# Trim43a (Tripartite motif-containing protein 43A) in Mus musculus

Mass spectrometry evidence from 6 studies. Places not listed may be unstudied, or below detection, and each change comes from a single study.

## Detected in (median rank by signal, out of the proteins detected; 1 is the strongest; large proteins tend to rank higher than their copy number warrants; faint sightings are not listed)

• 8-cell embryo — #520 of 2400 (3 studies, 320 to 1300)
• morula — #530 of 2400 (4 studies, 130 to 760)
• blastocyst — #630 of 3100 (4 studies, 370 to 940)
• 4-cell embryo — #880 of 3100 (2 studies, 350 to 1400)

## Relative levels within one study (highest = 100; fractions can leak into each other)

• blastocyst 100, morula 67, 8-cell embryo 65, 4-cell embryo 20, down to late 2-cell embryo 4

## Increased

• mouse oocytes and preimplantation embryos; 8-cell embryo vs 4-cell embryo: 3.1-fold (n=3)
• blastocysts from C57BL/6J female x PWK/PhJ male mice, cultured in vitro from 8-cell embryos vs full-grown oocytes of C57BL/6J female mice; blastocyst vs full-grown oocyte: quantified only in Blastocyst (n=2)